GAP43 (Neuromodulin) in Homo sapiens (entries 1 to 165 of 331)

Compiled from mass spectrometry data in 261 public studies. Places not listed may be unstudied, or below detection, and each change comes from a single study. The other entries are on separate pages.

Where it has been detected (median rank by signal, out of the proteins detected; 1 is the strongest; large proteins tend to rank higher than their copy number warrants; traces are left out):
• iPSC-derived neural cells  no. 51 of 8300 (1 study)
• pluripotent stem cell-derived neurons  no. 37 of 4100 (1 study)
• neurons  no. 46 of 5800 (1 study)
• hippocampal graft (Homo sapiens with Mus musculus)  no. 59 of 7600 (1 study)
• dorsolateral prefrontal cortex  no. 39 of 2800 (1 study)
• telencephalic organoids  no. 67 of 5900 (1 study)
• double-positive cells  no. 80 of 5800 (1 study)
• temporal lobe  no. 76 of 3800 (1 study)
• patient-derived glioblastoma cells  no. 81 of 4100 (1 study)
• glioblastoma primary cells  no. 76 of 3200 (1 study)
• hippocampus  no. 87 of 4100 (3 studies, 58 to 160)
• cerebral cortex  no. 110 of 5500 (5 studies, 22 to 630)
• LGG275 astrocytoma cells  no. 110 of 5300 (1 study)
• premotor cortex  no. 98 of 3700 (1 study)
• amygdala  no. 74 of 1700 (1 study)
• prefrontal cortex  no. 74 of 1600 (3 studies, 54 to 120)
• cortical neurons  no. 86 of 2200 (1 study)
• iPSC-derived midbrain dopaminergic neurons  no. 150 of 6800 (2 studies, 3 to 300)
• iPSC-derived neuronal cells  no. 170 of 7600 (1 study)
• parietal cortex  no. 120 of 3700 (1 study)
• brain  no. 120 of 3800 (5 studies, 38 to 680)
• midbrain organoids  no. 140 of 4400 (2 studies, 19 to 270)
• SK-N-BE(2) cells (Homo sapiens with Human alphaherpesvirus 3)  no. 170 of 5600 (1 study)
• glioblastoma tumor  no. 130 of 3100 (1 study)
• motor cortex  no. 130 of 3000 (1 study)
• frontal cortex  no. 140 of 3500 (6 studies, 43 to 1800)
• cerebellum  no. 160 of 3700 (5 studies, 32 to 1300)
• occipital cortex  no. 170 of 3800 (1 study)
• cortical organoids  no. 190 of 4800 (5 studies, 140 to 2200)
• high-grade glioma  no. 160 of 3500 (2 studies, 110 to 220)
• frontal lobe  no. 160 of 3000 (1 study)
• GSC456 glioblastoma stem cells  no. 240 of 7000 (1 study)
• induced neurons  no. 260 of 5900 (5 studies, 38 to 570)
• temporal cortex  no. 240 of 4800 (2 studies, 140 to 330)
• iPSC-derived astrocytes (Homo sapiens with JC polyomavirus)  no. 300 of 7600 (1 study)
• olfactory bulb  no. 210 of 3000 (2 studies, 150 to 260)
• iPSC-derived cortical neurons  no. 300 of 5500 (2 studies, 220 to 370)
• NBL-S cells  no. 250 of 3900 (1 study)
• subplate  no. 120 of 830 (1 study)
• TT cells  no. 370 of 8100 (1 study)
• middle temporal gyrus  no. 240 of 3200 (1 study)
• medulloblastoma  no. 390 of 7200 (1 study)
• entorhinal cortex  no. 340 of 4800 (1 study)
• perirhinal cortex  no. 340 of 4900 (1 study)
• brainstem  no. 330 of 4000 (1 study)
• substantia nigra  no. 300 of 3200 (4 studies, 37 to 680)
• iPSC-derived dopaminergic neurons  no. 520 of 8800 (1 study)
• sensorimotor cortex  no. 330 of 3200 (1 study)
• spinal cord  no. 180 of 820 (1 study)
• medulla oblongata  no. 350 of 2900 (1 study)
• cerebral organoids  no. 530 of 5700 (8 studies, middle half 280 to 1300)
• brain organoids (Homo sapiens with Oropouche virus)  no. 500 of 5200 (1 study)
• BE(2)-C cells  no. 590 of 5400 (2 studies, 270 to 920)
• cerebellar cortex  no. 270 of 1100 (2 studies, 220 to 330)
• glioblastoma  no. 390 of 2300 (5 studies, 110 to 2800)
• striatum  no. 260 of 840 (1 study)
• NLF cells  no. 580 of 3600 (1 study)
• SK-N-SH cells  no. 560 of 3300 (1 study)
• white matter  no. 450 of 2000 (6 studies, 280 to 890)
• colon submucosa/wall  no. 570 of 3000 (1 study)
• SK-N-BE(2)-C cells  no. 780 of 4700 (1 study)
• SK-N-SH cells (Homo sapiens with Japanese encephalitis virus)  no. 640 of 3200 (1 study)
• skeletal muscle organoids  no. 350 of 920 (1 study)
• SK-N-BE(2) cells  no. 950 of 6600 (2 studies, 100 to 1800)
• cerebrospinal fluid  no. 370 of 1000 (15 studies, middle half 330 to 520)
• iPSC-derived astrocytes  no. 990 of 6800 (3 studies, 230 to 2500)
• SK-N-SH cells (Homo sapiens with Severe acute respiratory syndrome coronavirus 2)  no. 820 of 4600 (1 study)
• iPSC-derived neurons  no. 1000 of 6800 (6 studies, 9 to 5300)
• SK-N-SH cells (Homo sapiens with West Nile virus)  no. 700 of 3200 (1 study)
• cerebellar white matter  no. 370 of 890 (1 study)
• neural stem cell spheroids  no. 640 of 2600 (1 study)
• differentiated neural progenitor cells  no. 1000 of 5900 (1 study)
• dorsal subventricular zone  no. 380 of 770 (1 study)
• aortic valve  no. 880 of 3800 (1 study)
• differentiated SH-SY5Y cells  no. 530 of 1300 (1 study)
• Mast97 cells  no. 1500 of 8700 (1 study)
• iPSC-derived retinal pigment epithelium  no. 1400 of 7600 (1 study)
• neuroblastoma cells  no. 870 of 2700 (2 studies, 770 to 960)
• retina  no. 1100 of 4100 (2 studies, 950 to 1200)
• intestine  no. 790 of 2200 (1 study)
• MelJuso cells  no. 1000 of 3400 (1 study)
• iris  no. 940 of 2800 (1 study)
• embryoid bodies  no. 1500 of 7200 (1 study)
• medial ganglionic eminence  no. 500 of 760 (1 study)
• iPSC-derived neural stem cells (Homo sapiens with Dengue virus)  no. 710 of 1500 (1 study)
• ReN-derived astrocytes  no. 910 of 2300 (1 study)
• neural progenitor cells  no. 1500 of 6500 (4 studies, 360 to 3600)
• SH-SY5Y cells  no. 1600 of 7100 (15 studies, middle half 880 to 3200)
• dentate gyrus  no. 1400 of 4900 (1 study)
• iPSC-derived skeletal muscle cells  no. 690 of 1200 (1 study)
• choroid plexus organoids  no. 1700 of 6300 (1 study)
• IMR-32 cells  no. 1200 of 3200 (1 study)
• iPSC-derived neural stem cells  no. 820 of 1500 (1 study)
• iPSC-derived neural stem cells (Homo sapiens with Zika virus)  no. 870 of 1500 (1 study)
• retinal pigment epithelium  no. 1900 of 7100 (1 study)
• cortical plate  no. 1200 of 2600 (1 study)
• NB1 cells  no. 2200 of 8300 (2 studies, 1400 to 3000)
• KCNR cells  no. 2300 of 8700 (1 study)
• colon mucosa  no. 1600 of 4200 (1 study)
• craniopharyngioma  no. 1800 of 5300 (1 study)
• CHME3 cells  no. 1500 of 3800 (1 study)
• Ewing sarcoma cells  no. 2200 of 7300 (1 study)
• HFFF-TERT fibroblasts (Homo sapiens with Human betaherpesvirus 5)  no. 2300 of 7800 (1 study)
• MAST109 cells  no. 2500 of 8700 (1 study)
• embryonic stem cells  no. 2600 of 9000 (3 studies, 1200 to 3300)
• stem cell-derived islets  no. 2000 of 4700 (1 study)
• DKFZ-BT40 cells  no. 2400 of 5600 (1 study)
• meninges  no. 1500 of 2400 (1 study)
• NT2-D1 cells  no. 2200 of 4800 (1 study)
• synovial membrane  no. 2800 of 7000 (1 study)
• neural stem cells  no. 3200 of 8400 (2 studies, 740 to 5600)
• U251 cells  no. 2600 of 5400 (1 study)
• K029A cells  no. 2800 of 6300 (1 study)
• pancreatic neuroendocrine neoplasm  no. 3000 of 7000 (1 study)
• stem cell-derived cerebral organoids  no. 2700 of 5600 (1 study)
• BT40 cells  no. 2500 of 4600 (1 study)
• colon  no. 2800 of 5600 (2 studies, 2500 to 3000)
• pluripotent stem cells  no. 2800 of 5600 (1 study)
• bone marrow mesenchymal stromal cells  no. 3000 of 5800 (1 study)
• heart left ventricle  no. 3200 of 6800 (2 studies, 2200 to 4300)
• induced pluripotent stem cells  no. 3300 of 7000 (10 studies, middle half 2000 to 3600)
• coronary artery smooth muscle cells  no. 2600 of 4000 (1 study)
• ERα-CALUX cells  no. 3100 of 4700 (1 study)
• SW480 cells  no. 4200 of 7900 (1 study)
• U-87 MG cells  no. 4100 of 7400 (1 study)
• A673 cells  no. 3600 of 5900 (2 studies, 3400 to 3900)
• lentoid bodies  no. 4400 of 8700 (1 study)
• foreskin fibroblasts  no. 4700 of 9000 (1 study)
• SW620 cells  no. 4500 of 7900 (1 study)
• metastatic pancreatic ductal adenocarcinoma tumor  no. 4300 of 7000 (1 study)
• trophectoderm-like cells  no. 4800 of 8600 (1 study)
• RKO cells  no. 4600 of 7400 (1 study)
• Merkel cell carcinoma xenograft tumor (Homo sapiens with Mus musculus)  no. 5700 of 11000 (1 study)
• lung  no. 5200 of 8800 (1 study)
• LPS141 cells  no. 4600 of 6600 (1 study)
• HEK293 cells  no. 5500 of 8200 (7 studies, 3700 to 6400)
• IMR-90 cells  no. 5600 of 8100 (1 study)
• U2OS cells  no. 5900 of 8700 (2 studies, 5100 to 6600)
• colorectal tumor  no. 6800 of 10000 (1 study)

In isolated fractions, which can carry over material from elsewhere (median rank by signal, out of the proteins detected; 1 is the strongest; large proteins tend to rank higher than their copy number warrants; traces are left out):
• NBL-S cells, plasma membrane  no. 2 of 4800 (1 study)
• neuroblastoma xenograft, plasma membrane  no. 5 of 4300 (1 study)
• Kelly cells, plasma membrane  no. 13 of 3400 (1 study)
• hippocampus, lysis buffer extract  no. 16 of 4300 (1 study)
• hippocampus, RIPA buffer extract  no. 16 of 4200 (1 study)
• NLF cells, plasma membrane  no. 17 of 4300 (1 study)
• cerebral cortex, synaptosomes  no. 18 of 840 (1 study)
• cerebral organoids, extracellular vesicles  no. 30 of 1300 (1 study)
• iPSC-derived motor neurons, synaptosomes  no. 54 of 3300 (1 study)
• frontal cortex, aggregate-depleted supernatant  no. 39 of 1500 (1 study)
• brain, total lysate  no. 34 of 1100 (1 study)
• cerebral cortex, synaptoneurosomes  no. 77 of 5400 (1 study)
• tumoroids, culture medium  no. 36 of 760 (1 study)
• brain, sarkosyl-insoluble fraction  no. 75 of 2500 (1 study)
• frontal cortex, high-speed pellet  no. 64 of 1100 (1 study)
• NGP cells, plasma membrane  no. 160 of 5500 (1 study)
• substantia nigra, neuromelanin granules  no. 110 of 1800 (1 study)
• middle frontal gyrus, membranes  no. 110 of 1700 (1 study)
• NB-EBC1 cells, plasma membrane  no. 180 of 5000 (1 study)
• iPSC-derived astrocytes, extracellular vesicles  no. 170 of 3600 (1 study)
• Brodmann area 39 cortex, sarkosyl-insoluble fraction  no. 100 of 1200 (1 study)
• angular gyrus, sarkosyl-insoluble fraction  no. 190 of 4000 (1 study)
• iPSC-derived astrocytes, extracellular vesicles (Homo sapiens with JC polyomavirus)  no. 200 of 3600 (1 study)
• fetal cortex cerebroids, cellular CHAPS-soluble fraction  no. 170 of 2700 (1 study)
• frontal cortex, sarkosyl-insoluble fraction  no. 130 of 1400 (2 studies, 38 to 230)
• SH-SY5Y cells, plasma membrane  no. 240 of 4600 (1 study)